# Polypeptide N-acetylgalactosaminyltransferase (GALNT7) in Bos taurus

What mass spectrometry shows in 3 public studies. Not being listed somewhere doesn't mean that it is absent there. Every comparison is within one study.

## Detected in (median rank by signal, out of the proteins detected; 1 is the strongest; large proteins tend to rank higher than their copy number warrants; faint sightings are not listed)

  submandibular gland | rank 630 of 3100 (1 study)
  MDBK cells | rank 1900 of 3100 (1 study)
  MDBK cells (Bos taurus with Caprine alphaherpesvirus 1) | rank 1900 of 3100 (1 study)
  myoblasts | rank 2600 of 4800 (1 study)